MATH (Meprin-associated Traf homology) domain containing (C49A9.6), Caenorhabditis elegans

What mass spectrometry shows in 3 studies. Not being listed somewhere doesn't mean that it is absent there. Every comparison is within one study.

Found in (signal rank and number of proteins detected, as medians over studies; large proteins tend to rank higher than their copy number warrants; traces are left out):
young adult; rank 3200 of 5400 (1 study)

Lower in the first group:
added Hsp17 vs no added chaperone [soluble fraction of lysate from non-synchronized hsp-17 deletion Caenorhabditis elegans heated at 37 °C]: 2× (n=4)
added Sip1 vs no added chaperone [soluble fraction of lysate from non-synchronized hsp-17 deletion Caenorhabditis elegans heated at 37 °C]: 1.9× (n=4)

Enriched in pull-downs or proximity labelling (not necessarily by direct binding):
UV-crosslinked vs non-crosslinked oligo(dT) capture, wild type [oligo(dT) pull-downs from young adult wild-type Caenorhabditis elegans worms]: quantified only in WT crosslinked (n=2)
UV-crosslinked vs non-crosslinked oligo(dT) capture, vhl-1(ok161) mutant [oligo(dT) pull-downs from young adult vhl-1(ok161) mutant Caenorhabditis elegans worms]: quantified only in vhl-1 crosslinked (n=2)